kipR, HTH-type transcriptional regulator KipR in Bacillus subtilis [P42968]

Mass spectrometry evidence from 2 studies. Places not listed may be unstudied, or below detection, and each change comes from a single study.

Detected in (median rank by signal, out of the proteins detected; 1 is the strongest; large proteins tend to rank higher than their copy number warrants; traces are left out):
  pellicle biofilm	#1200 of 2500 (1 study)
  cultured cells	#1200 of 1700 (1 study)

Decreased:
  32 h vs 8 h of biofilm growth, in pellicle biofilm of Bacillus subtilis NCIB 3610: 2.2x (n=3)